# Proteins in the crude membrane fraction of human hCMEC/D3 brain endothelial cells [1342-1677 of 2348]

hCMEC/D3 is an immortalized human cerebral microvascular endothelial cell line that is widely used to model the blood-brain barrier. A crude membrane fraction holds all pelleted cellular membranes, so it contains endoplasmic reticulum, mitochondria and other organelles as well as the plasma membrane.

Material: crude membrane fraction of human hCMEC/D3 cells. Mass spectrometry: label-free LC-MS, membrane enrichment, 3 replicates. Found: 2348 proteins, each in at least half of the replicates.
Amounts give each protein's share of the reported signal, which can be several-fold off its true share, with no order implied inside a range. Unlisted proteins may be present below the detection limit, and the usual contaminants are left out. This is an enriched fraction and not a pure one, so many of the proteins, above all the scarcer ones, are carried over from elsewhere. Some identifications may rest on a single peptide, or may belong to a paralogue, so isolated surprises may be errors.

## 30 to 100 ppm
- ABCC4 ATP-binding cassette sub-family C member 4 — annotated in: basolateral cell membrane and apical cell membrane
- ABHD11 sn-1-specific diacylglycerol lipase ABHD11 — annotated in: mitochondrion
- ABI1 Abl interactor 1 — annotated in: cytoplasm and nucleus
- ABLIM3 Actin-binding LIM protein 3 — annotated in: cytoplasm
- ACAD8 Isobutyryl-CoA dehydrogenase, mitochondrial — annotated in: mitochondrion
- ACAT2 Acetyl-CoA acetyltransferase, cytosolic — annotated in: cytoplasm and cytosol
- ADAM17 Disintegrin and metalloproteinase domain-containing protein 17 — annotated in: cell membrane
- ADH5 Alcohol dehydrogenase class-3 — annotated in: cytoplasm
- AHCY Adenosylhomocysteinase — annotated in: cytoplasm and melanosome
- AHNAK2 Protein AHNAK2 — annotated in: nucleus
- ALDH3B1 Aldehyde dehydrogenase family 3 member B1 — annotated in: cell membrane
- ALG2 Alpha-1,3/1,6-mannosyltransferase ALG2 — annotated in: endoplasmic reticulum
- ALG3 Dol-P-Man:Man(5)GlcNAc(2)-PP-Dol alpha-1,3-mannosyltransferase — annotated in: endoplasmic reticulum
- ANO6 Anoctamin-6 — annotated in: cell membrane
- ANP32A Acidic leucine-rich nuclear phosphoprotein 32 family member A — annotated in: nucleus and cytoplasm
- ANP32B Acidic leucine-rich nuclear phosphoprotein 32 family member B — annotated in: nucleus and cytoplasm
- ANP32E Acidic leucine-rich nuclear phosphoprotein 32 family member E — annotated in: cytoplasm and nucleus
- AP3B1 AP-3 complex subunit beta-1 — annotated in: cytoplasmic vesicle and clathrin-coated vesicle membrane
- APOO MICOS complex subunit MIC26 — annotated in: mitochondrion and secreted
- ARL8A ADP-ribosylation factor-like protein 8A — annotated in: late endosome membrane and lysosome
- ARPC1B Actin-related protein 2/3 complex subunit 1B — annotated in: cytoplasm and cytoskeleton
- ARPC5L Actin-related protein 2/3 complex subunit 5-like protein — annotated in: cytoplasm and cytoskeleton
- ATIC Bifunctional purine biosynthesis protein ATIC — annotated in: cytoplasm and cytosol
- ATP11C Phospholipid-transporting ATPase IG — annotated in: cell membrane and endoplasmic reticulum
- ATP5IF1 ATPase inhibitor, mitochondrial — annotated in: mitochondrion
- BDH1 D-beta-hydroxybutyrate dehydrogenase, mitochondrial — annotated in: mitochondrion
- BLMH Bleomycin hydrolase — annotated in: cytoplasm and cytoplasmic granule
- BNIP1 Vesicle transport protein SEC20 — annotated in: endoplasmic reticulum and mitochondrion
- BST1 ADP-ribosyl cyclase/cyclic ADP-ribose hydrolase 2 — annotated in: cell membrane
- BTF3 Transcription factor BTF3 — annotated in: cytoplasm and nucleus
- CAPN5 Calpain-5
- CD58 Lymphocyte function-associated antigen 3 — annotated in: cell membrane
- CEMIP2 Cell surface hyaluronidase CEMIP2 — annotated in: cell membrane
- CHID1 Chitinase domain-containing protein 1 — annotated in: secreted and lysosome
- CLINT1 Clathrin interactor 1 — annotated in: cytoplasm and perinuclear region
- CLPTM1 Putative lipid scramblase CLPTM1 — annotated in: membrane
- CLPTM1L Lipid scramblase CLPTM1L — annotated in: endoplasmic reticulum
- CLPX ATP-dependent clpX-like chaperone, mitochondrial — annotated in: mitochondrion
- CMTM6 CKLF-like MARVEL transmembrane domain-containing protein 6 — annotated in: cell membrane and early endosome membrane
- COA6 Cytochrome c oxidase assembly factor 6 homolog — annotated in: mitochondrion
- COL4A2 Collagen alpha-2(IV) chain — annotated in: secreted and extracellular space
- COPZ1 Coatomer subunit zeta-1 — annotated in: cytoplasm and Golgi
- CORO1B Coronin-1B — annotated in: cytoplasm and cytoskeleton
- COX17 Cytochrome c oxidase copper chaperone — annotated in: mitochondrion and cytoplasm
- CRTAP Cartilage-associated protein — annotated in: secreted and extracellular space
- CSNK2A1 Casein kinase II subunit alpha — annotated in: nucleus
- CTSL Procathepsin L — annotated in: lysosome and apical cell membrane
- CYBC1 Cytochrome b-245 chaperone 1 — annotated in: endoplasmic reticulum
- CYP27A1 Sterol 26-hydroxylase, mitochondrial — annotated in: mitochondrion
- DAB2 Disabled homolog 2 — annotated in: cytoplasm and cytoplasmic vesicle
- DAGLB Diacylglycerol lipase-beta — annotated in: cell membrane
- DCTN2 Dynactin subunit 2 — annotated in: cytoplasm and cytoskeleton
- DDX39B Spliceosome RNA helicase DDX39B — annotated in: nucleus and cytoplasm
- DECR2 Peroxisomal 2,4-dienoyl-CoA reductase [(3E)-enoyl-CoA-producing] — annotated in: peroxisome
- DHX15 ATP-dependent RNA helicase DHX15 — annotated in: nucleus and nucleolus
- DNAJA1 DnaJ homolog subfamily A member 1 — annotated in: membrane and cytoplasm
- DNAJA3 DnaJ homolog subfamily A member 3, mitochondrial — annotated in: mitochondrion and cytoplasm
- DNASE1L1 Deoxyribonuclease-1-like 1 — annotated in: endoplasmic reticulum
- DOCK9 Dedicator of cytokinesis protein 9 — annotated in: endomembrane system
- DTX3L E3 ubiquitin-protein ligase DTX3L — annotated in: cytoplasm and nucleus
- DTYMK Thymidylate kinase
- DUT Deoxyuridine 5'-triphosphate nucleotidohydrolase, mitochondrial — annotated in: nucleus and mitochondrion
- DYNLRB1 Dynein light chain roadblock-type 1 — annotated in: cytoplasm and cytoskeleton
- ECSCR Endothelial cell-specific chemotaxis regulator — annotated in: cell membrane and cytoplasm
- EFEMP1 EGF-containing fibulin-like extracellular matrix protein 1 — annotated in: secreted and extracellular space
- EFNB1 Ephrin-B1 — annotated in: cell membrane and membrane raft
- EIF1 Eukaryotic translation initiation factor 1 — annotated in: cytoplasm
- EIF3A Eukaryotic translation initiation factor 3 subunit A — annotated in: cytoplasm
- EIF3D Eukaryotic translation initiation factor 3 subunit D — annotated in: cytoplasm
- EIF3E Eukaryotic translation initiation factor 3 subunit E — annotated in: cytoplasm and nucleus
- EIF3I Eukaryotic translation initiation factor 3 subunit I — annotated in: cytoplasm
- EIF3M Eukaryotic translation initiation factor 3 subunit M — annotated in: cytoplasm
- ELAVL1 ELAV-like protein 1 — annotated in: cytoplasm and nucleus
- ELOB Elongin-B — annotated in: nucleus
- ELOC Elongin-C — annotated in: nucleus
- EMP3 Epithelial membrane protein 3 — annotated in: membrane
- EPB41 Protein 4.1 — annotated in: cytoplasm and cytoskeleton
- EPHB4 Ephrin type-B receptor 4 — annotated in: cell membrane
- ERGIC2 Endoplasmic reticulum-Golgi intermediate compartment protein 2 — annotated in: endoplasmic reticulum and Golgi
- ERH Enhancer of rudimentary homolog — annotated in: nucleus
- ESAM Endothelial cell-selective adhesion molecule — annotated in: cell junction and adherens junction
- EVI2B Protein EVI2B — annotated in: membrane
- EWSR1 RNA-binding protein EWS — annotated in: nucleus and cytoplasm
- EXOC2 Exocyst complex component 2 — annotated in: midbody and midbody ring
- FADS1 Acyl-CoA (8-3)-desaturase — annotated in: endoplasmic reticulum and mitochondrion
- FDXR NADPH:adrenodoxin oxidoreductase, mitochondrial — annotated in: mitochondrion
- FKBP3 Peptidyl-prolyl cis-trans isomerase FKBP3 — annotated in: nucleus
- FNDC3A Fibronectin type-III domain-containing protein 3A — annotated in: Golgi
- FTL Ferritin light chain — annotated in: cytoplasmic vesicle and autophagosome
- FXN Frataxin, mitochondrial — annotated in: mitochondrion and cytoplasm
- G3BP2 Ras GTPase-activating protein-binding protein 2 — annotated in: cytoplasm and stress granule
- G6PC3 Glucose-6-phosphatase 3 — annotated in: endoplasmic reticulum
- GAA Lysosomal alpha-glucosidase — annotated in: lysosome
- GABARAPL2 Gamma-aminobutyric acid receptor-associated protein-like 2 — annotated in: cytoplasmic vesicle and autophagosome
- GART Trifunctional purine biosynthetic protein adenosine-3
- GFPT1 Glutamine--fructose-6-phosphate aminotransferase [isomerizing] 1
- GLRX3 Glutaredoxin-3 — annotated in: cytoplasm and cytosol
- GNPDA1 Glucosamine-6-phosphate deaminase 1 — annotated in: cytoplasm
- GOLGB1 Golgin subfamily B member 1 — annotated in: Golgi
- GOLIM4 Golgi integral membrane protein 4 — annotated in: Golgi and endosome membrane
- GOLM1 Golgi membrane protein 1 — annotated in: Golgi
- GOLPH3 Golgi phosphoprotein 3 — annotated in: Golgi and mitochondrion
- GSR Glutathione reductase, mitochondrial — annotated in: mitochondrion and cytoplasm
- H6PD GDH/6PGL endoplasmic bifunctional protein — annotated in: endoplasmic reticulum
- HAGH Hydroxyacylglutathione hydrolase, mitochondrial — annotated in: mitochondrion and cytoplasm
- HDGF Hepatoma-derived growth factor — annotated in: nucleus and cytoplasm
- HDHD5 Haloacid dehalogenase-like hydrolase domain-containing 5
- HEBP1 Heme-binding protein 1 — annotated in: cytoplasm
- HIGD2A HIG1 domain family member 2A, mitochondrial — annotated in: mitochondrion
- HMGA1 High mobility group protein HMG-I/HMG-Y — annotated in: nucleus and chromosome
- HMGB2 High mobility group protein B2 — annotated in: nucleus and chromosome
- HNRNPA0 Heterogeneous nuclear ribonucleoprotein A0 — annotated in: nucleus
- HNRNPA3 Heterogeneous nuclear ribonucleoprotein A3 — annotated in: nucleus
- HNRNPDL Heterogeneous nuclear ribonucleoprotein D-like — annotated in: nucleus and cytoplasm
- HSD11B1 11-beta-hydroxysteroid dehydrogenase 1 — annotated in: endoplasmic reticulum
- HTATIP2 Protein HTATIP2 — annotated in: cytoplasm
- IDH3B Isocitrate dehydrogenase [NAD] subunit beta, mitochondrial — annotated in: mitochondrion
- IGF2BP2 Insulin-like growth factor 2 mRNA-binding protein 2 — annotated in: nucleus and cytoplasm
- JAK1 Tyrosine-protein kinase JAK1 — annotated in: endomembrane system
- KANK2 KN motif and ankyrin repeat domain-containing protein 2 — annotated in: cytoplasm and mitochondrion
- KRTCAP2 Dolichyl-diphosphooligosaccharide--protein glycosyltransferase subunit KCP2 — annotated in: endoplasmic reticulum
- LPCAT3 Lysophospholipid acyltransferase 5 — annotated in: endoplasmic reticulum
- LSG1 Large subunit GTPase 1 homolog — annotated in: cytoplasm and endoplasmic reticulum
- MAN2B1 Lysosomal alpha-mannosidase — annotated in: lysosome
- MARCHF5 E3 ubiquitin-protein ligase MARCHF5 — annotated in: mitochondrion and endoplasmic reticulum
- MARCKSL1 MARCKS-related protein — annotated in: cytoplasm and cytoskeleton
- MCM5 DNA replication licensing factor MCM5 — annotated in: nucleus and chromosome
- MECR Enoyl-[acyl-carrier-protein] reductase, mitochondrial — annotated in: mitochondrion and cytoplasm
- MGST2 Microsomal glutathione S-transferase 2 — annotated in: endoplasmic reticulum and microsome membrane
- MINPP1 Multiple inositol polyphosphate phosphatase 1 — annotated in: endoplasmic reticulum and secreted
- MOXD1 DBH-like monooxygenase protein 1 — annotated in: endoplasmic reticulum
- MPP1 55 kDa erythrocyte membrane protein — annotated in: cell membrane and cell projection
- MRPL1 Large ribosomal subunit protein uL1m — annotated in: mitochondrion
- MRPL10 Large ribosomal subunit protein uL10m — annotated in: mitochondrion
- MRPL12 Large ribosomal subunit protein bL12m — annotated in: mitochondrion
- MRPL13 Large ribosomal subunit protein uL13m — annotated in: mitochondrion
- MRPL14 Large ribosomal subunit protein uL14m — annotated in: mitochondrion
- MRPL17 Large ribosomal subunit protein bL17m — annotated in: mitochondrion
- MRPL21 Large ribosomal subunit protein bL21m — annotated in: mitochondrion
- MRPL27 Large ribosomal subunit protein bL27m — annotated in: mitochondrion
- MRPL34 Large ribosomal subunit protein bL34m — annotated in: mitochondrion
- MRPL37 Large ribosomal subunit protein mL37 — annotated in: mitochondrion
- MRPL43 Large ribosomal subunit protein mL43 — annotated in: mitochondrion
- MRPL9 Large ribosomal subunit protein bL9m — annotated in: mitochondrion
- MRPS18B Small ribosomal subunit protein mS40 — annotated in: mitochondrion
- MRPS5 Small ribosomal subunit protein uS5m — annotated in: mitochondrion
- MRPS6 Small ribosomal subunit protein bS6m — annotated in: mitochondrion
- MT-CYB Cytochrome b — annotated in: mitochondrion
- NARS1 Asparagine--tRNA ligase, cytoplasmic — annotated in: cytoplasm
- NAXE NAD(P)H-hydrate epimerase — annotated in: mitochondrion and secreted
- NDUFA12 NADH dehydrogenase [ubiquinone] 1 alpha subcomplex subunit 12 — annotated in: mitochondrion
- NDUFAF3 NADH dehydrogenase [ubiquinone] 1 alpha subcomplex assembly factor 3 — annotated in: nucleus and mitochondrion
- NDUFB1 NADH dehydrogenase [ubiquinone] 1 beta subcomplex subunit 1 — annotated in: mitochondrion
- NDUFB3 NADH dehydrogenase [ubiquinone] 1 beta subcomplex subunit 3 — annotated in: mitochondrion
- NECAP2 Adaptin ear-binding coat-associated protein 2 — annotated in: cytoplasmic vesicle and clathrin-coated vesicle membrane
- NFU1 NFU1 iron-sulfur cluster scaffold homolog, mitochondrial — annotated in: mitochondrion and cytoplasm
- NMT1 Glycylpeptide N-tetradecanoyltransferase 1 — annotated in: cytoplasm and cytosol
- NUDT21 Cleavage and polyadenylation specificity factor subunit 5 — annotated in: nucleus and cytoplasm
- OAS3 2'-5'-oligoadenylate synthase 3 — annotated in: cytoplasm and nucleus
- ODR4 Protein odr-4 homolog — annotated in: membrane
- OLA1 Obg-like ATPase 1 — annotated in: cytoplasm and nucleus
- ORMDL2 ORM1-like protein 2 — annotated in: endoplasmic reticulum
- PAFAH1B2 Platelet-activating factor acetylhydrolase IB subunit alpha2 — annotated in: cytoplasm
- PANX1 Pannexin-1 — annotated in: cell membrane and endoplasmic reticulum
- PARP14 Protein mono-ADP-ribosyltransferase PARP14 — annotated in: nucleus and cytoplasm
- PARVA Alpha-parvin — annotated in: cell junction and focal adhesion
- PCK2 Phosphoenolpyruvate carboxykinase [GTP], mitochondrial — annotated in: mitochondrion
- PCMT1 Protein-L-isoaspartate(D-aspartate) O-methyltransferase — annotated in: cytoplasm and cytosol
- PDAP1 28 kDa heat- and acid-stable phosphoprotein
- PDCD10 Programmed cell death protein 10 — annotated in: cytoplasm and Golgi
- PDCD1LG2 Programmed cell death 1 ligand 2 — annotated in: secreted and endomembrane system
- PDHX Pyruvate dehydrogenase protein X component, mitochondrial — annotated in: mitochondrion
- PEA15 Astrocytic phosphoprotein PEA-15 — annotated in: cytoplasm
- PEDS1-UBE2V1 HCG2044781
- PGM3 Phosphoacetylglucosamine mutase
- PIEZO1 Piezo-type mechanosensitive ion channel component 1 — annotated in: endoplasmic reticulum and cell membrane
- PIGK GPI-anchor transamidase — annotated in: endoplasmic reticulum
- PIP4P2 Type 2 phosphatidylinositol 4,5-bisphosphate 4-phosphatase — annotated in: late endosome membrane and lysosome
- PLEKHO2 Pleckstrin homology domain-containing family O member 2
- PLSCR3 Phospholipid scramblase 3 — annotated in: mitochondrion and nucleus
- POFUT1 GDP-fucose protein O-fucosyltransferase 1 — annotated in: endoplasmic reticulum
- POGLUT1 Protein O-glucosyltransferase 1 — annotated in: endoplasmic reticulum
- PPA1 Inorganic pyrophosphatase — annotated in: cytoplasm
- PPIC Peptidyl-prolyl cis-trans isomerase C — annotated in: cytoplasm
- PPP2R2A Serine/threonine-protein phosphatase 2A 55 kDa regulatory subunit B alpha isoform
- PPP3CB Serine/threonine-protein phosphatase 2B catalytic subunit beta isoform — annotated in: cytoplasm
- PPP3R1 Calcineurin subunit B type 1 — annotated in: cytoplasm and cytosol
- PRCP Lysosomal Pro-X carboxypeptidase — annotated in: lysosome
- PRKACA cAMP-dependent protein kinase catalytic subunit alpha — annotated in: cytoplasm and cell membrane
- PRKAR2A cAMP-dependent protein kinase type II-alpha regulatory subunit — annotated in: cytoplasm and cell membrane
- PRKCD Protein kinase C delta type — annotated in: cytoplasm and perinuclear region
- PROCR Endothelial protein C receptor — annotated in: membrane
- PSMB7 Proteasome subunit beta type-7 — annotated in: cytoplasm and nucleus
- PSMD14 26S proteasome non-ATPase regulatory subunit 14
- PSMD4 26S proteasome non-ATPase regulatory subunit 4
- PSMD7 26S proteasome non-ATPase regulatory subunit 7
- PTCD3 Small ribosomal subunit protein mS39 — annotated in: mitochondrion
- PTGES Prostaglandin E synthase — annotated in: membrane and cytoplasm
- PTPMT1 Phosphatidylglycerophosphatase and protein-tyrosine phosphatase 1 — annotated in: mitochondrion
- PTPRA Receptor-type tyrosine-protein phosphatase alpha — annotated in: cell membrane and cell junction
- PTPRF Receptor-type tyrosine-protein phosphatase F — annotated in: membrane
- PTPRG Receptor-type tyrosine-protein phosphatase gamma — annotated in: membrane
- QPCTL Glutaminyl-peptide cyclotransferase-like protein — annotated in: Golgi
- RAB11B Ras-related protein Rab-11B — annotated in: recycling endosome membrane and cytoplasmic vesicle
- RAB12 Ras-related protein Rab-12 — annotated in: recycling endosome membrane and lysosome
- RAB3B Ras-related protein Rab-3B — annotated in: cell membrane and Golgi
- RAP1A Ras-related protein Rap-1A — annotated in: cell membrane and cytoplasm
- RASAL3 RAS protein activator like-3 — annotated in: cytoplasm and cell cortex
- RBBP7 Histone-binding protein RBBP7 — annotated in: nucleus
- RBMX RNA-binding motif protein, X chromosome — annotated in: nucleus
- RELL1 RELT-like protein 1 — annotated in: cell membrane
- RHOC Rho-related GTP-binding protein RhoC — annotated in: cell membrane and cleavage furrow
- RPA1 Replication protein A 70 kDa DNA-binding subunit — annotated in: nucleus and pml body
- RPL32 Large ribosomal subunit protein eL32 — annotated in: cytoplasm
- RSL1D1 Ribosomal L1 domain-containing protein 1 — annotated in: nucleus and nucleolus
- SCO1 Protein SCO1 homolog, mitochondrial — annotated in: mitochondrion
- SEC11C Signal peptidase complex catalytic subunit SEC11C — annotated in: endoplasmic reticulum
- SEC13 Protein SEC13 homolog — annotated in: cytoplasmic vesicle and copii-coated vesicle membrane
- SEL1L Protein sel-1 homolog 1 — annotated in: endoplasmic reticulum
- SELENOT Thioredoxin reductase-like selenoprotein T — annotated in: endoplasmic reticulum
- SERINC1 Serine incorporator 1 — annotated in: endoplasmic reticulum
- SERINC3 Serine incorporator 3 — annotated in: cell membrane and Golgi
- SH3BGRL3 SH3 domain-binding glutamic acid-rich-like protein 3 — annotated in: cytoplasm and cytosol
- SIGMAR1 Sigma non-opioid intracellular receptor 1 — annotated in: nucleus and cytoplasmic vesicle
- SLC12A2 Solute carrier family 12 member 2 — annotated in: basolateral cell membrane
- SLC25A40 Mitochondrial glutathione transporter SLC25A40 — annotated in: mitochondrion
- SLC30A1 Proton-coupled zinc antiporter SLC30A1 — annotated in: cell membrane and basolateral cell membrane
- SLC39A1 Zinc transporter ZIP1 — annotated in: cell membrane and endoplasmic reticulum
- SLC39A7 Zinc transporter SLC39A7 — annotated in: endoplasmic reticulum and Golgi
- SLC44A1 Choline transporter-like protein 1 — annotated in: cell membrane and mitochondrion
- SLC44A2 Choline transporter-like protein 2 — annotated in: cell membrane and mitochondrion
- SLC49A4 Solute carrier family 49 member 4 — annotated in: lysosome
- SLC7A1 High affinity cationic amino acid transporter 1 — annotated in: cell membrane
- SNX6 Sorting nexin-6 — annotated in: early endosome and early endosome membrane
- SPG21 Maspardin — annotated in: cytoplasm and cytosol
- SRP68 Signal recognition particle subunit SRP68 — annotated in: cytoplasm and nucleus
- SRP72 Signal recognition particle subunit SRP72 — annotated in: cytoplasm and endoplasmic reticulum
- ST13 Hsc70-interacting protein — annotated in: cytoplasm
- STARD3NL STARD3 N-terminal-like protein — annotated in: late endosome membrane
- STX18 Syntaxin-18 — annotated in: endoplasmic reticulum and Golgi
- STX3 Syntaxin-3 — annotated in: apical cell membrane and nucleus
- STX8 Syntaxin-8 — annotated in: membrane
- SUB1 Activated RNA polymerase II transcriptional coactivator p15 — annotated in: nucleus
- SUMF2 Inactive C-alpha-formylglycine-generating enzyme 2 — annotated in: endoplasmic reticulum
- SWAP70 Switch-associated protein 70 — annotated in: cytoplasm and cell membrane
- SYNGR1 Synaptogyrin-1 — annotated in: cytoplasmic vesicle and secretory vesicle
- SYNGR2 Synaptogyrin-2 — annotated in: cytoplasmic vesicle membrane and cytoplasmic vesicle
- TALDO1 Transaldolase — annotated in: nucleus and cytoplasm
- TARDBP TAR DNA-binding protein 43 — annotated in: nucleus and cytoplasm
- TMEM11 Transmembrane protein 11, mitochondrial — annotated in: mitochondrion
- TMEM167A Protein kish-A — annotated in: Golgi
- TMEM41A Transmembrane protein 41A — annotated in: membrane
- TMEM70 Transmembrane protein 70, mitochondrial — annotated in: mitochondrion
- TMPO Lamina-associated polypeptide 2, isoform alpha — annotated in: nucleus and chromosome
- TMX2 Thioredoxin-related transmembrane protein 2 — annotated in: endoplasmic reticulum and mitochondrion
- TOLLIP Toll-interacting protein — annotated in: cytoplasm and endosome
- TOMM20 Mitochondrial import receptor subunit TOM20 homolog — annotated in: mitochondrion
- TOMM6 Mitochondrial import receptor subunit TOM6 homolog — annotated in: mitochondrion
- TPBG Trophoblast glycoprotein — annotated in: cell membrane
- TRIM28 Transcription intermediary factor 1-beta — annotated in: nucleus
- TSPAN3 Tetraspanin-3 — annotated in: membrane
- TST Thiosulfate sulfurtransferase — annotated in: mitochondrion
- TTYH3 Protein tweety homolog 3 — annotated in: cell membrane
- TUBA1C Tubulin alpha-1C chain — annotated in: cytoplasm and cytoskeleton
- TUBA4A Tubulin alpha-4A chain — annotated in: cytoplasm and cytoskeleton
- U2AF2 Splicing factor U2AF 65 kDa subunit — annotated in: nucleus
- UBAP2L Ubiquitin-associated protein 2-like — annotated in: nucleus and chromosome
- UBE2I SUMO-conjugating enzyme UBC9 — annotated in: nucleus and cytoplasm
- UPF1 Regulator of nonsense transcripts 1 — annotated in: cytoplasm and p-body
- UQCR10 Cytochrome b-c1 complex subunit 9 — annotated in: mitochondrion
- USO1 General vesicular transport factor p115 — annotated in: cytoplasm and cytosol
- VAC14 Protein VAC14 homolog — annotated in: endosome membrane and microsome membrane
- VAMP5 Vesicle-associated membrane protein 5 — annotated in: cell membrane and endomembrane system
- VPS29 Vacuolar protein sorting-associated protein 29 — annotated in: cytoplasm and membrane
- VTA1 Vacuolar protein sorting-associated protein VTA1 homolog — annotated in: cytoplasm and endosome membrane
- VTI1B Vesicle transport through interaction with t-SNAREs homolog 1B — annotated in: early endosome membrane and late endosome membrane
- WARS1 Tryptophan--tRNA ligase, cytoplasmic — annotated in: cytoplasm
- WASF2 Actin-binding protein WASF2 — annotated in: cytoplasm and cytoskeleton
- WDR11 WD repeat-containing protein 11 — annotated in: cytoplasm and cytoskeleton
- YIPF6 Protein YIPF6 — annotated in: Golgi
- YME1L1 ATP-dependent zinc metalloprotease YME1L1 — annotated in: mitochondrion

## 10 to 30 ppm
- AIDA Axin interactor, dorsalization-associated protein
- ALYREF THO complex subunit 4 — annotated in: nucleus and cytoplasm
- ARF5 ADP-ribosylation factor 5 — annotated in: Golgi and cytoplasm
- ATP6V0C V-type proton ATPase 16 kDa proteolipid subunit c — annotated in: cytoplasmic vesicle and clathrin-coated vesicle membrane
- BAX Apoptosis regulator BAX — annotated in: mitochondrion and cytoplasm
- BZW1 eIF5-mimic protein 2
- CAD Multifunctional protein CAD — annotated in: cytoplasm and nucleus
- CCN2 CCN family member 2 — annotated in: secreted and extracellular space
- CDKN2A Cyclin-dependent kinase inhibitor 2A — annotated in: cytoplasm and nucleus
- COA3 Cytochrome c oxidase assembly factor 3 homolog, mitochondrial — annotated in: mitochondrion
- COX6A1 Cytochrome c oxidase subunit 6A1, mitochondrial — annotated in: mitochondrion
- CUL4B Cullin-4B — annotated in: cytoplasm and nucleus
- DDX6 Probable ATP-dependent RNA helicase DDX6 — annotated in: cytoplasm and p-body
- DERL2 Derlin-2 — annotated in: endoplasmic reticulum
- DNM1L Dynamin-1-like protein — annotated in: cytoplasm and cytosol
- DYNC1I2 Cytoplasmic dynein 1 intermediate chain 2 — annotated in: cytoplasm and cytoskeleton
- EIF4A3 Eukaryotic initiation factor 4A-III — annotated in: nucleus and cytoplasm
- ELOVL1 Very long chain fatty acid elongase 1 — annotated in: endoplasmic reticulum
- FAS Tumor necrosis factor receptor superfamily member 6 — annotated in: cell membrane and membrane raft
- GFM2 Ribosome-releasing factor 2, mitochondrial — annotated in: mitochondrion
- GLT8D1 Glycosyltransferase 8 domain-containing protein 1 — annotated in: membrane
- GOLGA2 Golgin subfamily A member 2 — annotated in: Golgi and endoplasmic reticulum
- HACD2 Very-long-chain (3R)-3-hydroxyacyl-CoA dehydratase 2 — annotated in: endoplasmic reticulum
- IGF2BP1 Insulin-like growth factor 2 mRNA-binding protein 1 — annotated in: nucleus and cytoplasm
- IPO7 Importin-7 — annotated in: cytoplasm and nucleus
- ITGA10 Integrin alpha-10 — annotated in: membrane
- LRRC57 Leucine-rich repeat-containing protein 57 — annotated in: membrane
- MRPL28 Large ribosomal subunit protein bL28m — annotated in: mitochondrion
- MRPL58 Large ribosomal subunit protein mL62 — annotated in: mitochondrion
- MRPS10 Small ribosomal subunit protein uS10m — annotated in: mitochondrion
- MTCH1 Mitochondrial carrier homolog 1 — annotated in: mitochondrion
- NDUFA3 NADH dehydrogenase [ubiquinone] 1 alpha subcomplex subunit 3 — annotated in: mitochondrion
- NEDD4L E3 ubiquitin-protein ligase NEDD4-like — annotated in: cytoplasm and Golgi
- NME3 Nucleoside diphosphate kinase 3 — annotated in: mitochondrion and cytoplasm
- NNMT Nicotinamide N-methyltransferase — annotated in: cytoplasm
- NT5DC3 5'-nucleotidase domain-containing protein 3
- OCC1 Overexpressed in colon carcinoma 1 protein
- PEX16 Peroxisomal membrane protein PEX16 — annotated in: peroxisome
- PRPF19 Pre-mRNA-processing factor 19 — annotated in: nucleus and nucleoplasm
- RPS29 Small ribosomal subunit protein uS14 — annotated in: cytoplasm and cytosol
- RRAD GTP-binding protein RAD — annotated in: cell membrane
- SLC38A9 Neutral amino acid transporter 9 — annotated in: lysosome and late endosome membrane
- SLC43A3 Equilibrative nucleobase transporter 1 — annotated in: basolateral cell membrane
- SNRNP200 U5 small nuclear ribonucleoprotein 200 kDa helicase — annotated in: nucleus
- SPARC SPARC — annotated in: secreted and extracellular space
- SPRYD7 SPRY domain-containing protein 7
- TMEM184C Transmembrane protein 184C — annotated in: membrane
- TOP1 DNA topoisomerase 1 — annotated in: nucleus and nucleolus
- TRIP13 Pachytene checkpoint protein 2 homolog
- TUBB2A Tubulin beta-2A chain — annotated in: cytoplasm and cytoskeleton
- TWSG1 Twisted gastrulation protein homolog 1 — annotated in: secreted
- UBQLN2 Ubiquilin-2 — annotated in: cytoplasm and nucleus
- VMA22 Vacuolar ATPase assembly protein VMA22 — annotated in: endosome and lysosome
- YIF1A Protein YIF1A — annotated in: endoplasmic reticulum and Golgi
- YIPF5 Protein YIPF5 — annotated in: endoplasmic reticulum and Golgi